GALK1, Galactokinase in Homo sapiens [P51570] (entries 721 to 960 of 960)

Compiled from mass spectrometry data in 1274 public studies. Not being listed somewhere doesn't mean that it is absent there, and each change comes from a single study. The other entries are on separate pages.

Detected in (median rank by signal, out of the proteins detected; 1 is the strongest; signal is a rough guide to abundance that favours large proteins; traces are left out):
* Mast97 cells | no. 5200 of 8700 (1 study)

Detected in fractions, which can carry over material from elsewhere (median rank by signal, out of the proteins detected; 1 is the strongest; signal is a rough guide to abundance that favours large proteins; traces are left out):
* liver, RIPA-insoluble fraction | no. 130 of 1600 (1 study)
* MDA-MB-231 cells, exosomes | no. 88 of 530 (1 study)
* HCT116 cells, extracellular vesicles | no. 100 of 630 (1 study)
* T cells, extracellular vesicles | no. 97 of 560 (1 study)
* MCF7 cells, cytosol | no. 130 of 810 (1 study)
* IMR-90 cells, insoluble fraction | no. 430 of 7300 (1 study)
* PC-3 cells, extracellular vesicles | no. 360 of 3600 (1 study)
* SK-MEL-147 cells, extracellular vesicles | no. 140 of 500 (1 study)
* amniotic fluid, extracellular vesicles | no. 410 of 4100 (2 studies, 280 to 540)
* retina, lysis buffer extract | no. 440 of 4400 (1 study)
* RPMI 8226 cells, cell surface | no. 420 of 3400 (1 study)
* BEL-1 cells, cell surface | no. 370 of 2300 (1 study)
* kidney tubulointerstitium, extracellular matrix-enriched fraction | no. 310 of 1500 (1 study)
* KE-37 cells, centrosomes | no. 480 of 3000 (1 study)
* RPE1 cells, DNA-protein cross-links | no. 410 of 2200 (1 study)
* LNCaP cells, extracellular vesicles | no. 600 of 3800 (1 study)
* fibroblasts, cytosol (Homo sapiens with Murine respirovirus) | no. 760 of 5900 (1 study)
* C91/PL cells, virions (Homo sapiens with Human T-lymphotropic virus 1) | no. 450 of 2100 (1 study)
* fibroblasts, cytosol | no. 780 of 6100 (1 study)
* SU-DHL-5 cells, chromatin | no. 600 of 3400 (1 study)
* MIA PaCa-2 cells, soluble fraction | no. 460 of 2000 (1 study)
* LAPC-4 cells, extracellular vesicles | no. 780 of 5600 (1 study)
* MDA-MB-231 cells, cytosol | no. 680 of 4200 (1 study)
* HEK293F cells, cytoplasm | no. 810 of 5700 (1 study)
* liver, low-speed pellet | no. 660 of 3600 (1 study)
* brain white matter, myelin | no. 750 of 4600 (1 study)
* HEK293F cells, cytosol | no. 620 of 2900 (1 study)
* MCF-7 cells, extracellular vesicles | no. 540 of 2100 (1 study)
* seminal plasma, extracellular vesicles | no. 580 of 2200 (1 study)
* HEK293 cells, cytosol | no. 760 of 3500 (1 study)
* foreskin fibroblasts, cytoplasm | no. 1000 of 5900 (1 study)
* liver, microsomes | no. 810 of 3800 (1 study)
* HEK293 cells, soluble fraction | no. 870 of 4300 (1 study)
* cerebral cortex, microvessels | no. 1000 of 6100 (1 study)
* BEAS-2B cells, cytoplasm | no. 830 of 3800 (1 study)
* L363 cells, cell surface | no. 740 of 3000 (1 study)
* AMO-1 cells, cell surface | no. 740 of 3000 (2 studies, 570 to 920)
* brain microvascular endothelial cells, extracellular vesicles | no. 750 of 2900 (1 study)
* iPSC-derived cardiac fibroblast matrix, decellularized extracellular matrix | no. 1100 of 5700 (1 study)
* breast adipose tissue, extracellular vesicles | no. 670 of 2300 (1 study)
* iPSC-derived cortical neurons, insoluble fraction | no. 810 of 3200 (1 study)
* TOM-1 cells, cell surface | no. 690 of 2300 (1 study)
* retina, RIPA buffer extract | no. 980 of 4600 (1 study)
* T128 cells, cell surface | no. 800 of 2800 (1 study)
* engineered vascular tissue, ECM-enriched extract (guanidine) | no. 1400 of 7800 (1 study)
* Jurkat cells, extracellular vesicles | no. 1100 of 4100 (2 studies, 970 to 1200)
* vascular smooth muscle cells, extracellular vesicles | no. 1100 of 3900 (1 study)
* iPSC-derived astrocytes, extracellular vesicles | no. 1100 of 3600 (1 study)
* Huh7 cells, cytoplasm | no. 1500 of 5700 (1 study)
* engineered vascular tissue, soluble extract | no. 1800 of 8100 (1 study)
* IMR-90 cells, soluble fraction | no. 1800 of 7100 (1 study)

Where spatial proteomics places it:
* cytosol | U2OS cells, Flp-In 293 cells, HEK293 cells, SGBS preadipocytes, THP-1 cells, iNeurons, iPSC-CMs, CFBE41o- cells, A549 cells

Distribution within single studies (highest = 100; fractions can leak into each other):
* haematopoietic and lymphoid cancer cell lines 100, skin cancer cell lines 49, autonomic ganglia cancer cell lines 49, liver cancer cell lines 49, down to upper aerodigestive tract cancer cell lines 20
* MCF7 cells 100, SK-BR-3 cells 94, LCC2 cells 68, HCC70 cells 66, down to BT-549 cells 46
* MCF7 cells 100, MDA-MB-157 cells 97, T47D cells 80, HCC1419 cells 62, down to CAL-51 cells 48
* HCC2157 cells 100, HCC1599 cells 53, MDA-MB-453 cells 45, MDA-MB-468 cells 43, down to HCC1937 cells 35
* hepatocytes 100, Kupffer cells 7, liver sinusoidal endothelial cells 5, hepatic stellate cells 2
* foreskin fibroblasts 100, induced pluripotent stem cells 55, embryoid bodies 52
* ECRF24 cells 100, A-498 cells 80, ACHN cells 54, Caki-2 cells 49, down to Caki-1 cells 39
* BEL-1 cells cell surface 100, TOM-1 cells cell surface 51, KOPN-8 cells cell surface 34, RS4;11 cells cell surface 31, down to EBV B lymphoblastoid cells cell surface 14
* MV4-11 cells 100, Kasumi-1 cells 89, OCI-AML3 cells 79, RS4;11 cells 75, down to UT-7 cells 11
* SK-MEL-3 cells 100, G-361 cells 90, A375 cells 73, SH-4 cells 67, down to SK-MEL-1 cells 35
* ALL-PO cells 100, Kasumi-10 cells 91, COG-LL-394h cells 77, TALL-104 cells 75, down to MOLT-14 cells 42
* COR-L24 cells 100, TT cells 34, KYSE-270 cells 9, SU.86.86 cells 6
* HUVEC 100, iPSC-derived endothelial cells 30, induced pluripotent stem cells 18
* HEK293T cells 100, SK-N-AS cells 96, Jurkat cells 78, CAL-33 cells 26
* U2OS cells 100, RPE1 cells 80, HEK293T cells 57, HCT116 cells 38
* HuH-1 cells 100, SNU-387 cells 80, HepG2 cells 60, SNU-182 cells 52, down to HLF cells 23
* MCF7 cells 100, Jurkat cells 32, K562 cells 29, LPS141 cells 24, down to BLM cells 15
* SW1990 cells 100, AsPC-1 cells 100, Panc 10.05 cells 97, MIA PaCa-2 cells 79, down to HPAC cells 22
* HuH-1 cells 100, SNU-387 cells 78, HepG2 cells 60, SNU-182 cells 51, down to HLF cells 23
* OVSAHO cells 100, SK-OV-3 cells 97, KURAMOCHI cells 61, NIH:OVCAR-3 cells 57, down to ES-2 cells 31
* fractions of neural stem cells: cytosol 100, whole 82, nucleus 24
* MDA-MB-231 cells 100, BT-549 cells 67, MCF10A cells 3
* fractions of HEK293T cells: whole 100, microsomes 51, SEC61b-positive ER membrane vesicles 43
* fractions of MDA-MB-231 cells: small extracellular vesicles 100, motile vesicles 43, blebbisomes 32, large extracellular vesicles 23

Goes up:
* human 22Rv1 prostate cancer cells vs human RWPE-1 benign prostate epithelial cells | 22Rv1 prostate cancer cells vs benign RWPE-1 cells, both in MEM | 1.9-fold (n=3)
* human A549 lung carcinoma cells (lysate) | actinomycin D + nutlin-3a vs untreated | 3.1-fold (n=3)
* human BT-549 breast cancer cells vs human MCF-10A breast epithelial cells | BT-549 triple-negative breast cancer cells vs non-tumorigenic MCF-10A cells | 25-fold (n=9)
* human Calu-3 cells | SARS-CoV-2 infection (24 h) vs mock | 1.5-fold (n=3)
* colon mucosa from surgical resections of humans | inflamed Crohn's disease vs non-IBD control | 1.7-fold (n=8)
* 10-week cortical organoids differentiated from human induced pluripotent stem cells vs human induced pluripotent stem cells (UCLiOO017-A-1 line) | cortical organoids (IDMA medium) vs undifferentiated iPSCs | 2.1-fold (n=3)
* 10-week cortical organoids differentiated from human induced pluripotent stem cells vs human induced pluripotent stem cells (UCLiOO017-A-1 line) | cortical organoids (BrainPhys medium) vs undifferentiated iPSCs | 2.4-fold (n=3)
* cultured human cells (FamC set) | Torin vs DMSO | 1.3-fold (n=4)
* human HCC827 lung adenocarcinoma cells | gefitinib-resistant HCC827/GR vs parental HCC827 | 1.9-fold (n=3)
* human HEK293 cells | MRPS31 knockout vs wild type | 1.8-fold (n=4)
* human HEK293T cells | DMAC1 knockout vs wild type | 1.5-fold (n=3)
* human induced pluripotent stem cells undergoing hepatogenic differentiation | day 12 of hepatogenic differentiation vs day 0 undifferentiated | 2.3-fold (n=4)
* human induced pluripotent stem cells undergoing hepatogenic differentiation | day 12 of HC3X differentiation vs day 0 undifferentiated | 3.7-fold (n=4)
* human induced pluripotent stem cells undergoing hepatogenic differentiation | day 20 of HC3X differentiation vs day 0 undifferentiated | 4.3-fold (n=4)
* human HL-60 acute myeloid leukemia cells | venetoclax-azacitidine resistant subline vs parental | 1.6-fold (n=4)
* induced hepatocytes differentiated from human iPSCs in culture vs human induced pluripotent stem cells | induced hepatocytes vs iPSCs, both control | 2.5-fold (n=5)
* H9 human embryonic stem cells differentiating into induced neurons by NGN2 induction | day 1 vs day 0 of neuronal differentiation | 1.4-fold (n=2)
* H9 human embryonic stem cells differentiating into induced neurons by NGN2 induction | day 2 vs day 0 of neuronal differentiation | 2.6-fold (n=2)
* H9 human embryonic stem cells differentiating into induced neurons by NGN2 induction | day 4 vs day 0 of neuronal differentiation | 2.8-fold (n=2)
* H9 human embryonic stem cells differentiating into induced neurons by NGN2 induction | day 6 vs day 0 of neuronal differentiation | 2.1-fold (n=2); this study has 3 more such comparisons
* human iPSC-derived cells carrying doxycycline-inducible NGN2, cultured feeder-free | day 7 of neuronal induction vs undifferentiated iPSCs | 4.1-fold (n=3)
* human iPSC-derived cells carrying doxycycline-inducible NGN2, cultured feeder-free | day 14 of neuronal induction vs undifferentiated iPSCs | 3.5-fold (n=3)
* human induced pluripotent stem cells differentiated into keratinocytes in culture | day 17 of differentiation vs day 0 | 4.1-fold (n=5)
* human KOLF2.1J iPSCs differentiated into neurons in culture | day 3 of neuronal differentiation vs undifferentiated iPSCs | 2.6-fold (n=5)
* human KOLF2.1J iPSCs differentiated into neurons in culture | day 7 of neuronal differentiation vs undifferentiated iPSCs | 2.3-fold (n=5)
* human KOLF2.1J iPSCs differentiated into neurons in culture | day 10 of neuronal differentiation vs undifferentiated iPSCs | 1.9-fold (n=5)
* human KOLF2.1J iPSCs differentiated into neurons in culture | day 14 of neuronal differentiation vs undifferentiated iPSCs | 1.6-fold (n=5)
* human NGN3-inducible iPSC-derived neurons (NGN3m line) differentiated in culture | day 3 vs day 0 of doxycycline-induced NGN3 differentiation | 2.2-fold (n=3)
* human Ff-I01 iPSCs differentiated into hepatocyte-like cells in 2D culture | day 17 of differentiation vs day 0 iPSCs | 2.2-fold (n=2)
* human Ff-I01 iPSCs differentiated into hepatocyte-like cells in 2D culture | day 21 of differentiation vs day 0 iPSCs | 5.4-fold (n=3)
* human K562 cells with SNORD127 gene inactivated | PMA vs untreated, in SNORD127-inactivated cells | 1.6-fold (n=3)
* human K562 cells with SNORD98 gene inactivated | PMA vs untreated, in SNORD98-inactivated cells | 1.6-fold (n=4)
* fresh-frozen tumour tissue from patients with liver or bile duct cancers | hepatocellular carcinoma vs intrahepatic cholangiocarcinoma on normal liver | 5.4-fold (n=6)
* FACS-sorted green-labelled human M1B26 cells (transformed MCF10A derivative) vs FACS-sorted red-labelled human MCF10A breast epithelial cells | transformed M1B26 cells vs MCF10A cells | 1.6-fold (n=5)
* human MCF10A cells | TGF-β1 (10 days) vs untreated | 1.5-fold (n=2)
* human MDA-MB-231 breast cancer cells | palbociclib (7 days) vs DMSO, in serum-containing medium | 1.6-fold (n=2)
* human MDA-MB-231 breast cancer cells | palbociclib (7 days) vs DMSO, serum-free medium for the last 24 h | 1.7-fold (n=3)
* human MDA-MB-231 breast cancer cells vs human MCF-10A breast epithelial cells | MDA-MB-231 triple-negative breast cancer cells vs non-tumorigenic MCF-10A cells | 37-fold (n=9)
* human MDA-MB-231 triple-negative breast cancer cells | radioresistant vs parental (radiosensitive) | 2.1-fold (n=3)
* primary human myotubes differentiated in culture from skeletal muscle myoblasts in serum-free medium | day 10 vs day 1 of differentiation, without IGF1 | 1.7-fold (n=4)
* primary human myotubes differentiated in culture from skeletal muscle myoblasts in serum-free medium | day 10 vs day 1 of differentiation, with IGF1 | 2-fold (n=4)
* human NCI-H510 small cell lung cancer cells with doxycycline-inducible ONECUT2 | ONECUT2 induction with doxycycline vs uninduced | 1.5-fold (n=4)
* human OCI-Ly8 diffuse large B cell lymphoma cells | DOT1L inhibitor plus EZH2 inhibitor vs DMSO | 1.5-fold (n=4)
* pancreatic cells differentiated in vitro from human embryonic stem cell line HUES8 | day 59 duct-like organoids vs day 13 pancreatic progenitors | 1.4-fold (n=3)
* conditioned medium of human pancreatic stellate cells | SHP099 vs DMSO | 1.7-fold (n=3)
* human PaTu-8902 pancreatic cancer cells | 5 uM brequinar (7 days) vs DMSO | 1.5-fold (n=3)
* human PC3 prostate cancer cells vs human RWPE-1 benign prostate epithelial cells | PC3 prostate cancer cells vs benign RWPE-1 cells, both in MEM | 2-fold (n=3)
* human ReNcell neural stem cells differentiated into neurons | day 3 vs day 0 of neuronal induction, 2D culture | 1.5-fold (n=2)
* human ReNcell neural stem cells differentiated into neurons | day 8 vs day 0 of neuronal induction, 2D culture | 2.9-fold (n=2)
* human ReNcell neural stem cells differentiated into neurons | day 18 vs day 0 of neuronal induction, 2D culture | 4.2-fold (n=2)
* human ReNcell neural stem cells differentiated into neurons | day 3 vs day 0 of neuronal induction, 3D culture | 1.5-fold (n=2); this study has 2 more such comparisons
* human SH-SY5Y neuroblastoma cells | FT671 vs DMSO, undifferentiated | 1.6-fold (n=3)
* laser-microdissected grey matter of temporal cortex from human post-mortem brain | semantic dementia vs non-demented controls | 1.6-fold (n=22)
* human U937 promonocytic cells | DON vs untreated | 1.4-fold (n=3)
* human U937 promonocytic cells | DON plus prostratin vs untreated | 1.4-fold (n=3)
* urothelial bladder cancer tissue from patients | stage T2-T3 grade 3 vs stage Ta grade 1 tumours | 41-fold (n=6)

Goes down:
* human A375 melanoma cells | CR-1-31-B (10 nM, 36 h) vs DMSO | 1.7-fold (n=4)
* extracellular vesicles isolated from human amniotic fluid | term vs second trimester gestation | 2.3-fold (n=6)
* primary B cells isolated from human peripheral blood and cultured | EBV infection (2 days) vs uninfected | 1.5-fold (n=3)
* sorted CD14++CD16- classical blood monocytes of adults | ARDS vs healthy control | 2.2-fold (n=4)
* cultured human cells | FBL knockdown vs scrambled control, 96 h | 1.3-fold (n=3)
* esophageal biopsies from humans | Barrett's esophagus vs normal esophagus | 5.5-fold (n=5)
* microdissected parenchymal regions of pancreas from pancreatic ductal adenocarcinoma patients | neoplastic parenchyma vs histologically healthy acinar parenchyma | 1.7-fold (n=9)
* human HCT116 colorectal cancer cells | CSC-enriched spheroids in serum-free 3D culture vs adherent parental cells in serum-containing medium | 9.4-fold (n=3)
* human HEK293T cells | chronic heat stress 39 °C for 1 day vs 37 °C, wild type | 1.5-fold (n=3)
* human Hep3B hepatoma cells with endogenous PNPLA3 (HiBiT-tagged) | PNPLA3-I148M vs wild-type PNPLA3 | 1.3-fold (n=8)
* human Hep3B hepatoma cells with endogenous PNPLA3 (HiBiT-tagged) | PNPLA3-I148M vs wild-type PNPLA3, both treated with oleic acid for 16 h | 1.3-fold (n=8)
* hepatic progenitor cells (day 9 of differentiation) derived from human embryonic stem cells | HNF4A DNA-binding domain deletion vs wild type, at day 9 | 3.2-fold (n=4)
* immature hepatocytes (day 16 of differentiation) derived from human embryonic stem cells | HNF4A DNA-binding domain deletion vs wild type, at day 16 | 2-fold (n=4)
* human HFF-1 foreskin fibroblasts | HCMV infection (72 h) vs mock, in wild-type cells | 1.9-fold (n=4)
* human induced pluripotent stem cells 201B7 vs human dermal fibroblasts HDF1388 in culture | iPSC 201B7 vs parental dermal fibroblasts | 1.9-fold (n=3)
* infrarenal abdominal aorta tissue from human adults | aneurysm tissue without thrombus vs control aorta | 1.9-fold (n=5)
* human induced pluripotent stem cells differentiated into keratinocytes in culture | passage 0 vs day 17 of differentiation | 2.9-fold (n=5)
* human NGN3-inducible iPSC-derived neurons (NGN3m line) differentiated in culture | day 5 vs day 3 of doxycycline-induced NGN3 differentiation | 1.6-fold (n=3)
* human Ff-I01 iPSCs differentiated into hepatocyte-like cells in 2D culture | day 7 of differentiation vs day 0 iPSCs | 1.7-fold (n=3)
* human Ff-I01 iPSCs differentiated into hepatocyte-like cells in 2D culture | day 9 of differentiation vs day 0 iPSCs | 2-fold (n=3)
* adjacent non-tumour kidney tissue from patients with chromophobe renal cell carcinoma | chromophobe renal cell carcinoma tumour vs adjacent healthy kidney tissue | 4.6-fold (n=10)
* liver tissue from patients with hepatocellular carcinoma | hepatocellular carcinoma tumor vs adjacent non-tumor tissue | 1.6-fold (n=124)
* liver tissue of hepatocellular carcinoma patients | hepatocellular carcinoma tumor vs matched adjacent non-tumor tissue | 2.8-fold (n=8)
* formalin-fixed paraffin-embedded liver tissue from patients with hepatocellular carcinoma | lymphocyte-rich hepatocellular carcinoma vs adjacent normal tissue | 2-fold (n=13)
* RIPA-soluble protein fraction of human liver tissue | severe alcohol-related hepatitis vs healthy liver | 8.1-fold (n=11)
* RIPA-soluble protein fraction of human liver tissue | alcohol-related cirrhosis vs healthy liver | 2.6-fold (n=11)
* RIPA-soluble protein fraction of human liver tissue | severe alcohol-related hepatitis vs alcohol-related cirrhosis | 2.8-fold (n=12)
* RIPA-insoluble protein fraction of human liver tissue | severe alcohol-related hepatitis vs healthy liver | 5.4-fold (n=11)
* RIPA-insoluble protein fraction of human liver tissue | severe alcohol-related hepatitis vs alcohol-related cirrhosis | 2.8-fold (n=11)
* liver tissue of adults | autoimmune hepatitis vs metabolic dysfunction-associated steatotic liver disease | 1.8-fold (n=15)
* human LNCaP prostate cancer cells grown in 2D culture | bicalutamide-resistant vs parental | 3-fold (n=3)
* human LNCaP prostate cancer cells grown in 2D culture | apalutamide-resistant vs parental | 3-fold (n=3)
* surgically resected lung tissue from lung adenocarcinoma patients | lung adenocarcinoma vs matched adjacent normal lung | 5.2-fold (n=22)
* human MCF7 breast cancer cells | long-term estrogen-deprived (LTED) vs parental, both serum-starved and unstimulated | 2.3-fold (n=3)
* human MCF7 breast cancer cells | long-term estrogen-deprived (LTED) cells in their own estrogen-free medium vs parental cells in normal medium | 2-fold (n=3)
* human MCF7 breast cancer cells | long-term estrogen deprivation vs parental regular medium | 1.8-fold (n=3)
* mitochondria isolated from COX4I1-knockout human MOLM-13 leukemia cells | wild-type COX4I1 cDNA vs empty vector | 1.4-fold (n=3)
* formalin-fixed paraffin-embedded pancreas tissue from people | pancreatic ductal adenocarcinoma vs normal | 2-fold (n=9)
* human PC-3 prostate cancer cells | long-term zinc treatment vs untreated | 2.2-fold (n=3)
* human PSN1 pancreatic cancer cells | JNJ-64619178 plus indisulam (96 h) vs DMSO | 1.5-fold (n=8)
* right ventricular myocardium of human hearts | HFrEF without right ventricular dysfunction vs non-failing donor hearts | 1.7-fold (n=10)
* right ventricular myocardium of human hearts | HFrEF with right ventricular dysfunction vs non-failing donor hearts | 2.2-fold (n=10)
* in vitro differentiated human SGBS adipocytes | 10 µM TBBPS vs DMSO (8 days) | 1.5-fold (n=4)
* human SH-SY5Y neuroblastoma cells | differentiated vs undifferentiated, wild type | 2.4-fold (n=3)
* culture supernatant of human THP-1 cells | TNF plus cycloheximide (24 h) vs before treatment | 9.2-fold (n=4)
* human UM-Chor1 chordoma cells expressing Cas9 | TBXT-inhibiting DARPin D4 vs control DARPin E3_5, both with non-targeting sgRNA | 1.8-fold (n=3)
* human UM-Chor1 chordoma cells expressing Cas9 | TBXT-inhibiting DARPin D4 vs control DARPin E3_5, both with IGFBP3 knockout | 1.6-fold (n=3)

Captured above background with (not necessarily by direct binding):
* anti-FLAG pull-downs from human BT-12 atypical teratoid rhabdoid tumor cells | 3xFLAG-AMBRA1 pull-down vs 3xFLAG alone | 2.3-fold (n=5)
* anti-FLAG pull-downs from human BT-16 atypical teratoid rhabdoid tumor cells | 3xFLAG-AMBRA1 pull-down vs 3xFLAG alone | quantified only in BT16 AMBRA1 (n=5)
* anti-FLAG pull-downs from human CHLA-266 atypical teratoid rhabdoid tumor cells | 3xFLAG-AMBRA1 pull-down vs 3xFLAG alone, both with pevonedistat | 2.2-fold (n=5)
* BioID streptavidin pull-downs of BirA*-GR from human Flp-In T-REx 293 cells vs streptavidin pull-downs of BirA* control from human Flp-In T-REx 293 cells | BirA*-GR pull-down vs BirA* alone, both with dexamethasone | 5.7-fold (n=2)
* tagged-bait pull-downs from human Flp-In T-REx 293 cells | ADAR1 p150 EAA mutant bait vs GFP control bait, no interferon | 2.1-fold (n=3)
* immunoprecipitates from human HEK293 cells expressing mouse FAME | FAME immunoprecipitation vs negative control immunoprecipitation | 2.4-fold (n=6)
* anti-GFP pull-downs from human HEK293 cells transfected with GFP or GFP-Scribble | GFP-Scribble pull-down vs GFP alone | quantified only in GFP-Scribble (n=3)
* Strep affinity pull-downs from human HEK293T cells | TwinStrep-AMPK alpha1 pull-down vs vector control pull-down | 24-fold (n=3)
* streptavidin pull-downs from human HEK293T cells transiently expressing BirA* fusion proteins | BirA*-LSD1 pull-down vs BirA*-NLS | 2.6-fold (n=3)
* streptavidin pull-downs from human HEK293T cells transiently expressing BirA* fusion proteins | BirA*-CoREST1 pull-down vs BirA*-NLS | 2.1-fold (n=3)
* streptavidin pull-downs from human HEK293T cells transiently expressing BirA* fusion proteins | BirA*-PHF21A pull-down vs BirA*-NLS | 2.9-fold (n=3)
* streptavidin pull-downs from human HEK293T cell lysate | Ap3A photoaffinity probe with UV vs beads only | quantified only in Ap3A probe (n=3)
* streptavidin pull-downs from human HEK293T cell lysate | Ap3A photoaffinity probe vs control compound con-1 | 9.2-fold (n=3)
* streptavidin pull-downs from human HEK293T cell lysate | Ap3A photoaffinity probe with UV vs without UV | 5.6-fold (n=3)
* streptavidin pull-downs from human HEK293T cell lysate | Ap3A photoaffinity probe vs probe with excess unlabeled Ap3A competitor | 19-fold (n=3)
* anti-GFP pull-downs from human HEK293T cells transiently expressing split-Venus fragments | FAM134C homodimer pull-down vs Venus fragments alone | quantified only in FAM134C homodimer (n=3)
* Virotrap particle anti-FLAG pull-downs from human HEK293T cells | ZFAND1 N-terminal proteoform pull-down vs eDHFR control | quantified only in ZFAND1 proteoform (n=3)
* anti-Flag pull-downs from human HEK293T cells | Flag-p62 pull-down vs empty vector pull-down | 6-fold (n=3)
* streptavidin pull-downs of biotinylated proteins from human HEK293 T-REx cells expressing miniTurboID-V5 | PRICKLE2 miniTurboID vs miniTurboID alone | 3.3-fold (n=5)
* anti-HA pull-downs from human HT29 colorectal cancer cells with doxycycline-induced transgene | POU5F1B-HA pull-down vs GFP control | 2.2-fold (n=3)
* anti-FLAG pull-downs from human Huh7 cells | ATG7(2) pull-down vs empty vector pull-down | quantified only in ATG7(2) bait (n=3)
* ChIP pull-downs of crosslinked chromatin from human Jurkat cells | MYB ChIP vs IgG ChIP, both DMSO-treated | 2.6-fold (n=4)
* StcE E447D mucin pull-downs from human K562 leukemia cell lysate vs human K562 leukemia cell lysate | StcE E447D pull-down vs unenriched lysate | 8.4-fold (n=3)
* streptavidin pull-downs of biotinylated proteins from human MRC-5/hTERT lung fibroblasts expressing TurboID fusions | STAT1-TurboID vs TurboID-GFP, both with IFN-α2 for 20 min | 3.3-fold (n=3)
* anti-HA pull-downs from human SH-SY5Y cells stably expressing HA-FLAG-tagged proteins | HA-FLAG-CCNF pull-down vs HA-FLAG-TBC1D7 pull-down | 34-fold (n=3)
* StcE E447D mucin pull-downs from human SK-BR-3 breast cancer cell lysate vs human SK-BR-3 breast cancer cell lysate | StcE E447D pull-down vs unenriched lysate | 12-fold (n=3)

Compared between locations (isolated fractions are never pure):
* Homo sapiens | primary adipocytes vs stromal vascular fraction | 2-fold lower (n=7)
* Homo sapiens CD4+ T cells | nucleus vs cytosol, resting cells | 3.4-fold lower (n=3)
* Homo sapiens CD4+ T cells | membrane/organelle fraction vs cytosol, resting cells | 3.1-fold lower (n=3)
* Homo sapiens cultured cells | nucleus vs cytoplasm in mock-infected cells | quantified only in mock cytoplasm (n=4)
* conditioned medium of human DiFi colorectal cancer cells | exomeres vs extracellular vesicle pellet, 3D culture | 6.1-fold lower (n=3)
* conditioned medium of human DiFi colorectal cancer cells | supermeres vs extracellular vesicle pellet, 3D culture | quantified only in EV pellet 3D (n=3)
* laser-microdissected epithelial cells from human fallopian tube lesions and high-grade serous carcinoma | FOXJ1-positive vs FOXJ1-negative epithelium | 1.8-fold lower (n=25)
* laser-capture microdissected formalin-fixed lung tissue from humans | fibroblastic foci vs IPF alveoli | 1.7-fold lower (n=12)
* Homo sapiens | fibroblasts vs iPSCs | 1.8-fold higher (n=3)
* Homo sapiens | foreskin fibroblasts vs H9 embryonic stem cells | 1.4-fold higher (n=3)
* Homo sapiens foreskin fibroblasts | nuclear vs cytoplasmic fraction, mock-infected | 4.9-fold lower (n=3)
* Homo sapiens | immortalized HCMEC/D3 cells vs primary HBMVEC | 1.6-fold lower (n=3)
* Homo sapiens | HCT116 vs HCT15 cells, both with BSA vehicle | 1.5-fold higher (n=6)
* Homo sapiens HEK293F cells | nuclear fraction vs cytoplasmic fraction | 7.1-fold lower (n=4)
* human HEK293T cells expressing cleavable epitope-tagged REEP5 | microsomes vs cell lysate | 1.5-fold lower (n=3)
* human HEK293T cells expressing cleavable epitope-tagged SEC61b | microsomes vs cell lysate | 1.9-fold lower (n=3)
* Homo sapiens | hepatic stellate cells vs hepatocytes | 35-fold lower (n=3)
* Homo sapiens | HepG2 cells vs PH5CH hepatocytes | 2-fold higher (n=3)
* Homo sapiens | HT-29 cells vs iPSCs | 1.6-fold lower (n=3)
* Homo sapiens | HUVECs vs iPSCs | 4.8-fold higher (n=3)
* Homo sapiens | hiPS cells vs HEK293 cells, both carrying inducible KRAB-dCas9 | 3-fold lower (n=3)
* Homo sapiens iPSC-derived cortical neurons | neurites vs somata, wild-type ZNF804A | 1.6-fold higher (n=5)
* Homo sapiens | KURAMOCHI vs OVSAHO cells | 1.6-fold lower (n=6)
* Homo sapiens | liver sinusoidal endothelial cells vs hepatocytes | 16-fold lower (n=3)
* Homo sapiens | MCF-7 vs HEK293 cells | 1.7-fold higher (n=3)
* extracellular vesicles from human MDA-MB-231 breast cancer cells | MoVes vs small EVs | 2.3-fold lower (n=3)
* Homo sapiens | monocytes vs CD8+ T cells | 3.1-fold higher (n=4)
* human neural stem cells | nucleus vs whole cell input | 3-fold lower (n=4)
* human neural stem cells | nucleus vs cytosol | 4-fold lower (n=4)
* Homo sapiens | islets vs exocrine tissue, non-pregnant | 4.5-fold lower (n=6)
* Homo sapiens | stroma vs tumor epithelium | 1.8-fold higher (n=15)
* Homo sapiens skeletal muscle fibers | fast-twitch vs slow-twitch fibers, before training | 1.7-fold higher (n=5)
* Homo sapiens | whole adipose tissue vs stromal vascular fraction | 1.6-fold lower (n=7)
* laser-microdissected formalin-fixed post-mortem human brain tissue | white matter vs cortex in control brain | 2.8-fold higher (n=3)